# CHLRE_01g049000v5 4a-hydroxytetrahydrobiopterin dehydratase, Chlamydomonas reinhardtii

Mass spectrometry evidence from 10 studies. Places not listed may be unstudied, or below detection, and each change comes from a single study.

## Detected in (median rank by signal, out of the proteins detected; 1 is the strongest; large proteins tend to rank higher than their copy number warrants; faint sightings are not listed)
cultured cells [no. 1400 of 2700 (9 studies, middle half 1100 to 1500)]

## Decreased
very low CO2 (24 h) vs high CO2, in wild type [Chlamydomonas reinhardtii CC-4349 cells grown photoautotrophically]: 2× (n=6)

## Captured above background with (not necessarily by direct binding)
uL5c-HA pull-down vs untagged control, both after 15 min at 40 °C [anti-HA pull-downs of plastid ribosomes (uL5c-HA) from Chlamydomonas reinhardtii CC-1690 cells vs anti-HA pull-downs from Chlamydomonas reinhardtii CC-1690 cells without HA-tagged protein]: 4.4× (n=3)
uL5c-HA pull-down vs untagged control, both after 180 min at 40 °C [anti-HA pull-downs of plastid ribosomes (uL5c-HA) from Chlamydomonas reinhardtii CC-1690 cells vs anti-HA pull-downs from Chlamydomonas reinhardtii CC-1690 cells without HA-tagged protein]: 22× (n=3)